== Lipoxygenase (LOX1.1_0), Zea mays ==

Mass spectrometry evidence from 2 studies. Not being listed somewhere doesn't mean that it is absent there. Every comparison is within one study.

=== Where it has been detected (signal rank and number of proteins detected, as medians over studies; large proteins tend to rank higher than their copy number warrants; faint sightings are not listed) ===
* root: rank 2200 of 5200 (1 study)

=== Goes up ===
* callus induced from immature embryo (one month) vs immature embryo — callus induced in culture from immature zygotic embryos of maize Tuxpeño VS-535 vs immature zygotic embryos of maize Tuxpeño VS-535 — quantified only in Callus from immature (n=3)
* callus induced from mature embryo (one month) vs mature embryo — callus induced in culture from mature zygotic embryos of maize Tuxpeño VS-535 vs mature zygotic embryos of maize Tuxpeño VS-535 — quantified only in Callus from mature (n=3)